# Pseudomonas aeruginosa gloA1, Lactoylglutathione lyase

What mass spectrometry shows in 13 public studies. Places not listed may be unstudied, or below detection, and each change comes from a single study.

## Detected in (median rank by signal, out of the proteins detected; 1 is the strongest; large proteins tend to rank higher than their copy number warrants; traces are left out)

- cultured cells (Pseudomonas aeruginosa with Pseudomonas phage phiKZ)	rank 710 of 3000 (2 studies, 520 to 910)
- cultured cells	rank 780 of 3100 (10 studies, middle half 470 to 920)
- intracellular in epithelial cells (Pseudomonas aeruginosa with Homo sapiens)	rank 1500 of 4200 (1 study)
- pellicle biofilm	rank 1000 of 1800 (1 study)
- cultured cells (Pseudomonas aeruginosa with Pseudomonas phage WCHPA-P1)	rank 1600 of 3400 (1 study)

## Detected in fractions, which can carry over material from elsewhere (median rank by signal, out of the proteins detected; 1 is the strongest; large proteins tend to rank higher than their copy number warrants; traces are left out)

- cultured cells, soluble fraction	rank 350 of 2200 (1 study)

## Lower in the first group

- carbenicillin (4 h) vs untreated 4 h control [Pseudomonas aeruginosa clinical isolate LESB58 grown in cation-adjusted Mueller-Hinton broth]: 1.9x (n=4)
- nutrient-replete growth vs 48 h nitrogen starvation [Pseudomonas aeruginosa UCBPP-PA14 cells in MOPS minimal medium]: 2x (n=4)